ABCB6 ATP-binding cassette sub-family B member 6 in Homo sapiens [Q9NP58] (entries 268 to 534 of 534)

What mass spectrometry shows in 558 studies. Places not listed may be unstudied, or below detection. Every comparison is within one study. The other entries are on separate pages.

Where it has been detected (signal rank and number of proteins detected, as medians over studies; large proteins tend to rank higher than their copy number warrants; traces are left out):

kidney endothelial cells | rank 4300 of 8500 (1 study)
A549-hACE2 cells | rank 3800 of 6700 (1 study)
mesenchymal stem cells | rank 3200 of 4800 (2 studies, 1700 to 4700)
pancreatic islets | rank 3900 of 6900 (1 study)
HEL92.1.7 cells | rank 3600 of 5800 (1 study)
pleura | rank 3500 of 5500 (1 study)
BT-549 cells | rank 4000 of 7200 (2 studies, 3200 to 4900)
organotypic epidermis | rank 3900 of 6700 (1 study)
K029A cells | rank 3800 of 6300 (1 study)
giant cell tumor of bone cells | rank 4000 of 7000 (1 study)
HT-29 cells | rank 4600 of 9100 (3 studies, 2900 to 5800)
cervical squamous cell carcinoma cells | rank 3800 of 6300 (1 study)
LS180 cells | rank 5000 of 11000 (1 study)
hippocampus | rank 3500 of 5300 (1 study)
HFFF-TERT fibroblasts (Homo sapiens with Vaccinia virus) | rank 4100 of 7200 (1 study)
foreskin fibroblasts | rank 4100 of 7200 (1 study)
HCT116 cells | rank 4100 of 7300 (8 studies, middle half 3200 to 5000)
JJN-3 cells | rank 4500 of 8400 (1 study)
synovial membrane | rank 4100 of 7000 (1 study)
embryonic stem cells | rank 4200 of 7200 (5 studies, 2300 to 5500)
white matter | rank 4100 of 6900 (1 study)
osteosarcoma cells | rank 4200 of 7100 (1 study)
CA1 region of hippocampus | rank 3600 of 5300 (1 study)
HFFF-TERT fibroblasts | rank 4100 of 7000 (1 study)
T-REx-293 cells | rank 4700 of 8900 (1 study)
MAST109 cells | rank 4600 of 8700 (1 study)
enteroids | rank 3900 of 6300 (1 study)
medulloblastoma | rank 4400 of 7700 (2 studies, 4000 to 4800)
OCI-Ly1 cells | rank 4400 of 7900 (1 study)
induced pluripotent stem cells | rank 4400 of 7800 (10 studies, middle half 3000 to 5200)
RKO cells | rank 4100 of 6600 (4 studies, 110 to 5000)
HEK293T cells | rank 4300 of 7400 (7 studies, 3500 to 5200)
DKFZ-BT66 cells | rank 3800 of 5700 (1 study)
patient-derived tumoroids | rank 4100 of 6600 (1 study)
lung endothelial cells | rank 4700 of 8500 (1 study)
SW480 cells | rank 4400 of 7400 (6 studies, 1900 to 4800)
metastatic pancreatic ductal adenocarcinoma tumor | rank 4300 of 7000 (1 study)
HCCLM3 cells | rank 3900 of 5800 (1 study)
pericytes | rank 4100 of 6500 (1 study)
293T cells | rank 4500 of 7600 (1 study)
293T cells (Homo sapiens with Severe acute respiratory syndrome coronavirus 2) | rank 4500 of 7600 (1 study)
liver endothelial cells | rank 4700 of 8400 (1 study)
aortic endothelial cells | rank 4800 of 8600 (1 study)
iPSC-derived neuronal cells | rank 4500 of 7600 (1 study)
HFFF-TERT fibroblasts (Homo sapiens with Human betaherpesvirus 5) | rank 4600 of 7800 (1 study)
brain endothelial cells | rank 4800 of 8500 (1 study)
cardiac endothelial cells | rank 4800 of 8400 (1 study)
A375R cells | rank 3900 of 5600 (1 study)
OVCAR-8 cells | rank 4300 of 6600 (1 study)
medulloblastoma tumor | rank 4800 of 8300 (1 study)
germinal vesicle oocytes | rank 4100 of 6000 (1 study)
pericytes (Homo sapiens with Human immunodeficiency virus 1 with Severe acute respiratory syndrome coronavirus 2) | rank 4300 of 6500 (1 study)
gastric cancer cell lines | rank 4600 of 7500 (1 study)
kidney cortex | rank 4200 of 6200 (1 study)
NALM-6 cells | rank 4800 of 8100 (1 study)
HUVEC | rank 5100 of 8900 (2 studies, 5000 to 5200)
trophectoderm-like cells | rank 5000 of 8600 (1 study)
Flp-In T-REx 293 cells | rank 5000 of 8300 (1 study)
pericytes (Homo sapiens with Severe acute respiratory syndrome coronavirus 2) | rank 4400 of 6500 (1 study)
blood outgrowth endothelial cells | rank 5000 of 8300 (1 study)
pancreatic tumor | rank 4800 of 7600 (1 study)
renal proximal tubular epithelial cells | rank 4800 of 7500 (1 study)
hTERT RPE-1 cells | rank 4900 of 7800 (2 studies)
renal proximal tubular epithelial cells (Homo sapiens with BK polyomavirus) | rank 4900 of 7500 (1 study)
embryoid bodies | rank 4900 of 7200 (1 study)
colon organoids | rank 5000 of 7500 (1 study)
prostate cancer organoids | rank 4900 of 7100 (1 study)
cholangiocytes | rank 5100 of 7500 (1 study)
MD55A3 cells | rank 5300 of 7700 (1 study)

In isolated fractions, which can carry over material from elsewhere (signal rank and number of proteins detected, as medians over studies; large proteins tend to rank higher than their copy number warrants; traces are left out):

K562 cells, lysosomes | rank 88 of 3700 (1 study)
metastatic melanoma tissue, extracellular vesicles | rank 130 of 6000 (1 study)
A549 cells, late endosomes (Homo sapiens with Influenza A virus) | rank 170 of 7200 (1 study)
red blood cells, membranes | rank 59 of 770 (2 studies, 49 to 69)
colorectal cancer organoids, culture medium | rank 160 of 3700 (1 study)
red blood cells, membrane vesicles | rank 55 of 410 (1 study)
NBL-S cells, plasma membrane | rank 200 of 4800 (1 study)
SK-N-BE(2)-C cells, plasma membrane | rank 230 of 4900 (1 study)
NB-EBC1 cells, plasma membrane | rank 280 of 5000 (1 study)
DOK cells, migrasomes | rank 200 of 2300 (1 study)
Caco-2 cells, membranes | rank 240 of 2600 (1 study)
HEK293T cells, lysosomes | rank 260 of 2700 (1 study)
SH-SY5Y cells, plasma membrane | rank 340 of 4600 (1 study)
rhabdomyosarcoma cells, membranes | rank 420 of 4500 (1 study)
Ewing sarcoma xenograft tumors, plasma membrane (Homo sapiens with Mus musculus) | rank 290 of 1800 (1 study)
SK-N-AS cells, plasma membrane | rank 450 of 4400 (1 study)
neuroblastoma xenograft, plasma membrane | rank 450 of 4300 (1 study)
K562 cells, mitochondria | rank 400 of 3100 (1 study)
Kelly cells, plasma membrane | rank 440 of 3400 (1 study)
lung adenocarcinoma cell lines, membranes | rank 370 of 2200 (1 study)
A549 cells, early endosomes (Homo sapiens with Influenza A virus) | rank 690 of 7400 (1 study)
K562 cells, lysosomal insoluble fraction | rank 510 of 3600 (1 study)
NLF cells, plasma membrane | rank 580 of 4300 (1 study)
MIHA cells, extracellular vesicles | rank 400 of 1800 (1 study)
SH-SY5Y cells, mitochondria | rank 540 of 3000 (1 study)
IMR-5 cells, plasma membrane | rank 670 of 4500 (1 study)
NGP cells, plasma membrane | rank 750 of 5500 (1 study)
amniotic fluid, extracellular vesicles | rank 680 of 3400 (1 study)
K562 cells, mitochondria insoluble fraction | rank 620 of 2700 (1 study)
induced pluripotent stem cells, mitochondria-enriched membranes | rank 820 of 3300 (1 study)
ARPE-19 cells, late endosomes | rank 710 of 2400 (1 study)
plasma cells, cell surface | rank 910 of 3500 (1 study)
glioblastoma cells, mitochondria-associated membranes | rank 1800 of 7500 (1 study)

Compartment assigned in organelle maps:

lysosome | SGBS preadipocytes, A549 cells
plasma membrane | SGBS adipocytes

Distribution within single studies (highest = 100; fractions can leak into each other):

biliary tract cancer cell lines 100, central nervous system cancer cell lines 79, liver cancer cell lines 60, prostate cancer cell lines 58, down to thyroid cancer cells 18
MDA-MB-157 cells 100, HCC1419 cells 88, CAL-51 cells 84, BT-20 cells 76, down to SUM149PT cells 42
HCC1599 cells 100, SUM185PE cells 95, HCC2157 cells 90, MDA-MB-468 cells 84, down to HCC1937 cells 48
hepatocytes 100, hepatic stellate cells 44, liver sinusoidal endothelial cells 11, Kupffer cells 6
induced pluripotent stem cells 100, foreskin fibroblasts 65, embryoid bodies 36
embryonic stem cells 100, embryoid bodies 74, foreskin fibroblasts 41
SK-MEL-3 cells 100, RPMI-7951 cells 78, SH-4 cells 75, A375 cells 60, down to G-361 cells 36
COG-LL-394h cells 100, REH cells 88, CCRF-SB cells 57, COG-LL-356h cells 56, down to DND-41 cells 9
COR-L24 cells 100, TT cells 56, SU.86.86 cells 51, KYSE-270 cells 10
Caco-2 cells membranes 100, SK-BR-3 cells membranes 10
SK-N-AS cells 100, CAL-33 cells 24, HEK293T cells 17, Jurkat cells 14
SNU-387 cells 100, SNU-182 cells 61, PH5CH hepatocytes 58, HLF cells 48, down to HuH-6 cells 29
NCI-H2030 cells 100, MCF7 cells 89, NCI-H1975 cells 67, SK-MEL-2 cells 60, down to Jurkat cells 19
LNCaP cells 100, K562 cells 51, A549 cells 37, RKO cells 21, down to GAMG cells 2
NCI-H1975 cells culture medium 100, NCI-H1437 cells culture medium 70, NCI-H23 cells culture medium 47
GIN28 cells 100, GIN31 cells 78, astrocytes 55, GIN8 cells 40
GIN28 cells membranes 100, GIN31 cells membranes 97, GIN8 cells membranes 45, astrocytes membranes 30

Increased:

human 1BR3-hTERT immortalized fibroblasts; 6 Gy irradiation (48 h) vs untreated, in PBRM1 knockout cells: 1.5-fold (n=2)
human A375 melanoma cells; riboflavin-deficient vs 1 µM riboflavin medium, 144 h: 1.7-fold (n=5)
human ASC/TERT1 adipose-derived mesenchymal stem cells carrying an empty vector; osteogenic induction for 14 days vs growth medium (day 0), mock control cells: 3.5-fold (n=3)
cultured human bone marrow mesenchymal stem cells; anoxia vs 20% oxygen: 2-fold (n=3)
cultured human bone marrow mesenchymal stem cells; ischemia vs 20% oxygen: 1.7-fold (n=3)
human bone marrow-derived mesenchymal stromal cells expanded in culture; adipogenic differentiation (14 days) vs undifferentiated: 2.3-fold (n=5)
differentiated epithelial cells of human colon organoids grown in vitro vs stem cells of human colon organoids grown in vitro; differentiated cells vs stem cells: 1.8-fold (n=3)
10-week cortical organoids differentiated from human induced pluripotent stem cells vs human induced pluripotent stem cells (UCLiOO017-A-1 line); cortical organoids (IDMA medium) vs undifferentiated iPSCs: 2.8-fold (n=3)
10-week cortical organoids differentiated from human induced pluripotent stem cells vs human induced pluripotent stem cells (UCLiOO017-A-1 line); cortical organoids (BrainPhys medium) vs undifferentiated iPSCs: 2.5-fold (n=3)
cultured human cells; covalent PIN1 inhibitor CL41 vs DMSO: 2.1-fold (n=2)
cultured human cells; covalent PIN1 inhibitor CL71 vs DMSO: 2.4-fold (n=2)
cultured human cells; covalent PIN1 inhibitor CL74 vs DMSO: 2.2-fold (n=2)
cultured human cells; STM METTL3 inhibitor vs DMSO: 1.8-fold (n=4)
human neocortex-derived neuroepithelial stem cell cultures; 30 days of differentiation vs undifferentiated stem cells: 3.3-fold (n=3)
human neocortex-derived neuroepithelial stem cell cultures; 60 days of differentiation vs undifferentiated stem cells: 6.1-fold (n=3)
human neocortex-derived neuroepithelial stem cell cultures; 90 days of differentiation vs undifferentiated stem cells: 3.8-fold (n=3)
human neocortex-derived neuroepithelial stem cell cultures; 120 days of differentiation vs undifferentiated stem cells: 4.4-fold (n=2)
microdissected parenchymal regions of pancreas from pancreatic ductal adenocarcinoma patients; neoplastic parenchyma vs histologically healthy acinar parenchyma: 7.6-fold (n=9)
human HCC827 lung adenocarcinoma cells; gefitinib-resistant HCC827/GR vs parental HCC827: 3.2-fold (n=3)
human HCT116 colorectal cancer cells; BRG1 knockout after 8 months vs early time point: 1.3-fold (n=2)
human HEK293T cells; cysteine-free medium vs complete medium (24 h): 1.9-fold (n=4)
hepatic progenitor cells (day 9 of differentiation) derived from human embryonic stem cells; HNF4A SUMO consensus motif mutant (K365R, D367A) vs wild type, at day 9: 1.6-fold (n=4)
human HT-1080 fibrosarcoma cells; RSL3 vs vehicle (DMSO): 1.8-fold (n=3)
proliferative early-passage human IMR90 lung fibroblasts; Inflachromene (5 days) vs untreated: 1.6-fold (n=3)
proliferative early-passage human IMR90 lung fibroblasts; serum starvation (0.01% FBS, 1 day) vs complete medium: 2-fold (n=3)
induced hepatocytes differentiated from human iPSCs in culture vs human induced pluripotent stem cells; induced hepatocytes vs iPSCs, both control: 3.8-fold (n=5)
H9 human embryonic stem cells differentiating into induced neurons by NGN2 induction; day 4 vs day 0 of neuronal differentiation: 1.4-fold (n=2)
H9 human embryonic stem cells differentiating into induced neurons by NGN2 induction; day 8 vs day 0 of neuronal differentiation: 1.5-fold (n=2)
H9 human embryonic stem cells differentiating into induced neurons by NGN2 induction; day 10 vs day 0 of neuronal differentiation: 1.7-fold (n=2)
H9 human embryonic stem cells differentiating into induced neurons by NGN2 induction; day 12 vs day 0 of neuronal differentiation: 1.6-fold (n=2); this study has 2 more such comparisons
human iPSC-derived NGN2-induced glial-free excitatory neurons (igNeurons) differentiated from iPSCs; 9 days of differentiation vs undifferentiated iPSCs: 1.9-fold (n=3)
human iPSC-derived NGN2-induced glial-free excitatory neurons (igNeurons) differentiated from iPSCs; day 40 neurons vs undifferentiated iPSCs: 4.9-fold (n=3)
human KOLF2.1J iPSCs differentiated into neurons in culture; day 3 of neuronal differentiation vs undifferentiated iPSCs: 2.1-fold (n=5)
human NGN3-inducible iPSC-derived neurons (NGN3m line) differentiated in culture; day 5 vs day 3 of doxycycline-induced NGN3 differentiation: 2.8-fold (n=3)
human Ff-I01 iPSCs differentiated into hepatocyte-like cells in 2D culture; day 4 of differentiation vs day 0 iPSCs: 1.7-fold (n=2)
human Ff-I01 iPSCs differentiated into hepatocyte-like cells in 2D culture; day 7 of differentiation vs day 0 iPSCs: 3.1-fold (n=3)
human Ff-I01 iPSCs differentiated into hepatocyte-like cells in 2D culture; day 9 of differentiation vs day 0 iPSCs: 3.2-fold (n=3)
human Ff-I01 iPSCs differentiated into hepatocyte-like cells in 2D culture; day 11 of differentiation vs day 0 iPSCs: 2.9-fold (n=3); this study has 3 more such comparisons
human jejunal enteroids derived from adult stem cells; basal-out suspension culture vs Matrigel culture, both in differentiation medium for 6 days: 2.1-fold (n=4)
human JeKo-1 mantle cell lymphoma cells with CRISPR activation; CTL019 CAR-T cells (3 days) vs no CAR-T cells, non-targeting control: 1.8-fold (n=3)
human K029A melanoma cells; pitavastatin (24 h) vs DMSO, in BRAF-inhibitor resistant cells: 1.3-fold (n=3)
human K562 cells with SNORD91A gene inactivated; PMA vs untreated, in SNORD91A-inactivated cells: 1.8-fold (n=4)
human K562 chronic myeloid leukemia cells and their imatinib-resistant derivative ImR; imatinib vs untreated in K562: 1.5-fold (n=4)
immortalized human KM155C25 skeletal muscle satellite cells; differentiation day 4 (96 h) vs proliferating myoblasts (day -1): 1.4-fold (n=3)
immune cell-depleted cell pellets (tumor, hepatocyte and stromal cells) from liver tissue of patients with hepatocellular carcinoma; hepatocellular carcinoma tumor vs adjacent non-tumorous liver: 1.8-fold (n=29)
membrane proteins from human lung adenocarcinoma cell lines; CL1-5 cell line vs CL1-0 cell line: 3.5-fold (n=3)
human LX2 hepatic stellate cells; A-83-01 vs no inhibitor, both with TGFb: 1.7-fold (n=3)
human MCF-7 breast cancer cells; FGF2 (24 h) vs control: 2.3-fold (n=3)
human MCF-7 breast cancer cells; FGF4 (24 h) vs control: 2.4-fold (n=3)
human MV4-11 leukemia cells; PROTAC 5a1 plus PROTAC 43 (100 nM each, 5 h) vs DMSO: 1.9-fold (n=4)
primary human myotubes differentiated in culture from skeletal muscle myoblasts in serum-free medium; IGF1 supplementation vs none, day 10 of differentiation: 2.6-fold (n=4)
primary human myotubes differentiated in culture from skeletal muscle myoblasts in serum-free medium; day 10 vs day 1 of differentiation, with IGF1: 2.3-fold (n=4)
human NCI-H510 small cell lung cancer cells with doxycycline-inducible ONECUT2; ONECUT2 induction with doxycycline vs uninduced: 1.7-fold (n=4)
human PaTu-8902 pancreatic cancer cells; 500 nM brequinar (24 h) vs DMSO: 1.4-fold (n=3)
human PaTu-8902 pancreatic cancer cells; 5 uM brequinar (24 h) vs DMSO: 1.8-fold (n=3)
human PaTu-8902 pancreatic cancer cells; 500 nM brequinar (7 days) vs DMSO: 1.4-fold (n=3)
human PaTu-8988T pancreatic cancer cells; 5 uM brequinar (24 h) vs DMSO: 1.5-fold (n=3)
human prostate cancer cells; PDIA1 knockdown vs scrambled control: 3.3-fold (n=5)
human ReNcell neural stem cells differentiated into neurons; day 8 vs day 0 of neuronal induction, 2D culture: 1.6-fold (n=2)
human ReNcell neural stem cells differentiated into neurons; day 8 vs day 0 of neuronal induction, 3D culture: 1.5-fold (n=2)
human ReNcell neural stem cells differentiated into neurons; day 18 vs day 0 of neuronal induction, 3D culture: 2-fold (n=2)
human RWPE-1 benign prostate epithelial cells; KSFM vs MEM culture medium in RWPE-1 cells: 1.6-fold (n=3)
human SEM B-cell acute lymphoblastic leukemia cells carrying an auxin-inducible degron on CTCF; CTCF degradation by IAA (48 h) vs untreated: 2-fold (n=3)
in vitro differentiated human SGBS adipocytes; 10 µM TBBPA vs DMSO (8 days): 1.7-fold (n=4)
parental human SH-SY5Y neuroblastoma cells; CDDO-Me vs untreated: 1.6-fold (n=3)
human SH-SY5Y neuroblastoma cells with doxycycline-inducible ZNF746; CDDO-Me vs untreated, in uninduced ZNF746 line: 1.7-fold (n=3)
human SH-SY5Y neuroblastoma cells; FT671 vs DMSO, undifferentiated: 1.6-fold (n=3)
human SH-SY5Y neuroblastoma cells; retinoic acid in 10% FBS for 6 days vs undifferentiated: 2.6-fold (n=3)
human SH-SY5Y neuroblastoma cells; retinoic acid then retinoic acid plus TPA in 10% FBS for 6 days vs undifferentiated: 1.8-fold (n=3)
human SH-SY5Y neuroblastoma cells; retinoic acid in 3% FBS for 6 days vs undifferentiated: 1.8-fold (n=3)
human SH-SY5Y neuroblastoma cells; retinoic acid then retinoic acid plus TPA in 3% FBS for 6 days vs undifferentiated: 1.5-fold (n=3)
human SH-SY5Y neuroblastoma cells; differentiation for 10 days vs undifferentiated, wild type: 2.1-fold (n=3)
full-thickness skin biopsies from leg wounds of healthy older adults; 2 days after wounding vs 1 day after wounding: 2.6-fold (n=14)
full-thickness skin biopsies from leg wounds of healthy older adults; 7 days after wounding vs 1 day after wounding: 2-fold (n=14)
human SU-DHL-6 diffuse large B cell lymphoma cells; DOT1L inhibitor plus EZH2 inhibitor vs DMSO: 1.7-fold (n=4)
patient-derived SU-DIPGXIII diffuse midline glioma cells; FB23-2 (8 µM, 24 h) vs DMSO: quantified only in FB23-2 (n=3)
human SW1222 colorectal cancer cells; hypoxia vs normoxia, both at pH 6.4: 1.9-fold (n=3)
human naive pluripotent stem cells differentiated in 2D culture toward trophectoderm; 2% DMSO vs N2B27 medium without DMSO: 2.3-fold
tissue-engineered human veins; reconditioning with whole blood vs decellularized: 2.3-fold (n=15)

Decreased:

migrasomes purified from human 786-O renal carcinoma cells; ITM2B knockdown vs control: 1.7-fold (n=3)
human A375 melanoma cells; CR-1-31-B (10 nM, 36 h) vs DMSO: 1.8-fold (n=4)
BRAF-inhibitor-resistant human A375R melanoma cells selected with PLX4032; CR-1-31-B (10 nM, 36 h) vs DMSO: 1.7-fold (n=4)
embryoid bodies differentiated from human hi12 iPSCs vs human hi12 induced pluripotent stem cells; embryoid bodies vs iPSCs: 2.6-fold (n=3)
embryoid bodies differentiated from human H9 embryonic stem cells vs human H9 embryonic stem cells; embryoid body differentiation vs undifferentiated stem cells: 1.4-fold (n=3)
human HCT-116 colon cancer cells; CB039 (24 h) vs DMSO: 1.7-fold (n=4)
human HCT-116 colon cancer cells; CB093 (24 h) vs DMSO: 1.5-fold (n=4)
human HEK293T cells; chronic heat stress 39 °C for 1 day vs 37 °C, wild type: 2.3-fold (n=3)
human HEK293T cells; chronic heat stress 39 °C for 4 days vs 37 °C, Hsp90α knockout: 1.6-fold (n=3)
immature hepatocytes (day 16 of differentiation) derived from human embryonic stem cells; HNF4A DNA-binding domain deletion vs wild type, at day 16: 1.6-fold (n=4)
human iPSC-derived cells carrying doxycycline-inducible NGN2, cultured feeder-free; day 7 of neuronal induction vs undifferentiated iPSCs: 1.8-fold (n=3)
human iPSC-derived cells carrying doxycycline-inducible NGN2, cultured feeder-free; day 14 of neuronal induction vs undifferentiated iPSCs: 1.5-fold (n=3)
human induced pluripotent stem cells 201B7 vs human dermal fibroblasts HDF1388 in culture; iPSC 201B7 vs parental dermal fibroblasts: 3.2-fold (n=3)
human KOLF2.1J iPSCs differentiated into neurons in culture; day 10 of neuronal differentiation vs undifferentiated iPSCs: 2.5-fold (n=5)
human JMSU1 bladder cancer cells; erdafitinib-resistant vs parental: 1.5-fold (n=3)
human K029A melanoma cells; chronic BRAF-inhibitor resistant vs parental, both DMSO-treated: 3.6-fold (n=3)
lysosomes isolated by Lyso-IP from human K562 CRISPRi cells (total lysosomal extract); ATP6V1E1 knockdown vs non-targeting control: 2.5-fold (n=3)
formalin-fixed paraffin-embedded liver tissue from patients with hepatocellular carcinoma; lymphocyte-rich hepatocellular carcinoma vs adjacent normal tissue: 2.3-fold (n=13)
early-stage non-small cell lung cancer tumours; large cell neuroendocrine carcinoma vs adenocarcinoma: 1.3-fold (n=10)
mitochondria isolated from human MCF-7 cells; ruxolitinib vs untreated, both in hypoxia (1% O2): 1.9-fold
human MCF7 breast cancer cells; tamoxifen-resistant (TAMR) vs parental, both serum-starved and unstimulated: 1.6-fold (n=3)
human NCI-H1944 lung adenocarcinoma cells; IFN-γ (24 h) vs no IFN-γ, both with negative control siRNA: 1.5-fold (n=3)
human NCI-H1944 lung adenocarcinoma cells; IFN-γ (48 h) vs no IFN-γ, both with negative control siRNA: 1.5-fold (n=3)
human NCI-H1944 lung adenocarcinoma cells; IFN-γ (24 h) vs no IFN-γ, both with PTP4A1 siRNA: 1.4-fold (n=3)
human NCI-H1944 lung adenocarcinoma cells; IFN-γ (48 h) vs no IFN-γ, both with PTP4A1 siRNA: 1.4-fold (n=3)
orthotopic tumours from human LNCaP prostate cancer cells grown in the prostate of male nude mice; castration-resistant LNCaP-AI vs hormone-naive LNCaP tumours: 2.5-fold (n=3)
human PSN1 pancreatic cancer cells; JNJ-64619178 plus indisulam (96 h) vs DMSO: 1.6-fold (n=8)
human induced pluripotent stem cell-derived retinal pigment epithelium monolayers; 48 h after enzymatic dissociation vs undissociated monolayer: 1.7-fold (n=3)
human RPE1 cells arrested in G1 with palbociclib; palbociclib alone (enlarged) vs palbociclib plus Torin1 for 6 days: 1.4-fold (n=3)
human SUM159 breast cancer cells; MZ1-resistant vs parental: 7.3-fold (n=4)
human U251 glioblastoma cells under continuous temozolomide treatment; temozolomide for 6 days vs untreated: 1.9-fold (n=5)
human U251 glioblastoma cells under continuous temozolomide treatment; temozolomide for 10 days vs untreated: 1.7-fold (n=5)
human UM-Chor1 chordoma cells expressing Cas9; TBXT-inhibiting DARPin D4 vs control DARPin E3_5, both with non-targeting sgRNA: 1.8-fold (n=3)
human UM-Chor1 chordoma cells expressing Cas9; TBXT-inhibiting DARPin D4 vs control DARPin E3_5, both with IGFBP3 knockout: 1.9-fold (n=3)

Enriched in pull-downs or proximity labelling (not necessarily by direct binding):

anti-HA pull-downs from human A549 cells expressing HA-tagged viral proteins; HA-SARS-CoV-2 ORF3 pull-down vs control pull-down: 4.3-fold (n=4)
anti-HA Lyso-IP from human ARPE19 cells; TMEM192-HA Lyso-IP of wild type cells vs cells without HA tag: quantified only in wild type (n=4)
anti-HA pull-downs from human glioblastoma cells; CD47 pull-down vs control vector: quantified only in CD47 full length (n=3)
lysosome immunoprecipitates (LysoIP, HA-tagged) from patient-derived glioblastoma stem-like cells vs FLAG-tag control immunoprecipitates from patient-derived glioblastoma stem-like cells; HA lysosome IP vs FLAG control IP, both DMSO-treated: quantified only in HA DMSO (n=4)
lysosome immunoprecipitates (LysoIP, HA-tagged) from patient-derived glioblastoma stem-like cells vs FLAG-tag control immunoprecipitates from patient-derived glioblastoma stem-like cells; HA lysosome IP vs FLAG control IP, both mepazine-treated: quantified only in HA mepazine (n=4)
anti-FLAG pull-downs from human HaCaT keratinocytes expressing FLAG-tagged dengue virus envelope protein; wild-type envelope pull-down vs control pull-down: 5.5-fold (n=3)
anti-FLAG pull-downs from human HaCaT keratinocytes expressing FLAG-tagged dengue virus envelope protein; E273T envelope pull-down vs control pull-down: 8.5-fold (n=3)
anti-FLAG pull-downs from human Flp-In T-REx HEK293 cells inducibly expressing V5-FLAG-tagged GCase or empty vector; wild-type GCase pull-down vs empty vector control: 16-fold (n=2)
anti-FLAG pull-downs from human Flp-In T-REx HEK293 cells inducibly expressing V5-FLAG-tagged GCase or empty vector; E326K GCase pull-down vs empty vector control: 18-fold (n=2)
anti-FLAG pull-downs from human Flp-In T-REx HEK293 cells inducibly expressing V5-FLAG-tagged GCase or empty vector; L444P GCase pull-down vs empty vector control: 14-fold (n=2)
Strep-Tactin pull-downs from human HEK293 Jump-In cells expressing Strep-HA tagged bait; SLC6A8 wild-type pull-down vs GFP alone: quantified only in SLC6A8 WT (n=2)
lysosome immunoprecipitations from human 293T cells expressing tagged TMEM192; TMEM192-3xHA vs TMEM192-2xFLAG IP, in parental cells: quantified only in PAR HA LysoIP (n=4)
streptavidin pull-downs of APEX2-biotinylated proteins from human HEK293T cells; late endosome/lysosome APEX2 (LAMTOR1) vs cytosolic APEX2 (NES): quantified only in LAMTOR1 (n=3)
streptavidin pull-downs of biotinylated proteins from human HEK293 T-REx cells expressing miniTurboID-V5; PRICKLE2 miniTurboID vs miniTurboID alone: 3.1-fold (n=5)
anti-HA pull-downs from human HT29 colorectal cancer cells with doxycycline-induced transgene; POU5F1B-HA pull-down vs GFP control: 3.1-fold (n=3)
anti-HSP27 immunoprecipitations from human LNCaP prostate cancer cells; HSP27 immunoprecipitation vs beads-only control: 3.4-fold (n=3)
streptavidin pull-downs from patient-derived glioblastoma culture U3017MG; endocytosed biotinylated capture vs control capture, hypoxia: 8.2-fold (n=3)
primary high-grade serous ovarian cancer cells derived from patient ascites and cultured ex vivo; 3D spheres enriched for cancer stem cells vs adherent 2D culture: 1.9-fold (n=10)

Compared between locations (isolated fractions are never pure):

Homo sapiens A549 cells; late vs early endosomes, infected without amphotericin B: 6-fold higher (n=3)
Homo sapiens extracellular vesicles; adipocyte-fraction EVs vs stromal vascular fraction EVs: 2.7-fold lower (n=11)
extracellular vesicles isolated by density gradient from postmortem brain tissue of individuals with Alzheimer's disease; density fraction 4 (endo-lysosomal-enriched EVs) vs fraction 1 (plasma membrane-enriched EVs): 2-fold higher (n=8)
cortical brain tissue of healthy adult humans; isolated cerebral vessels vs bulk cortical tissue: 3.9-fold higher (n=4)
conditioned medium of human DiFi colorectal cancer cells grown in a 3D hollow-fiber bioreactor; heavy EVs vs small EVs: 4.4-fold higher (n=4)
laser-microdissected epithelial cells from human fallopian tube lesions and high-grade serous carcinoma; FOXJ1-positive vs FOXJ1-negative epithelium: 1.8-fold higher (n=25)
Homo sapiens; fibroblasts vs iPSCs: 1.5-fold lower (n=3)
Homo sapiens; foreskin fibroblasts vs H9 embryonic stem cells: 2.4-fold lower (n=3)
Homo sapiens; HepG2 cells vs PH5CH hepatocytes: 1.6-fold lower (n=3)
Homo sapiens; HT-29 cells vs iPSCs: 1.6-fold lower (n=3)
Homo sapiens; Huh-7 Lunet hepatoma cells vs HEK293 cells: quantified only in Huh-7 Lunet (n=4)
sorted cells of the IDH1-mutant astrocytoma-derived line LGG275 after growth factor withdrawal; CD44-negative GLAST-negative oligodendrocyte-like cells vs CD44-positive GLAST-positive astrocyte-like cells: 1.6-fold lower (n=3)
Homo sapiens; liver sinusoidal endothelial cells vs hepatocytes: 7.7-fold lower (n=3)
Homo sapiens; RKO cells vs iPSCs: 3.1-fold lower (n=3)

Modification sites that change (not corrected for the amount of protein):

K771 ubiquitylation (GlyGly on lysine) (Q9NP58): left atrial appendage tissue of patients undergoing cardiac valve surgery; atrial fibrillation vs sinus rhythm: 2.4-fold higher (n=3)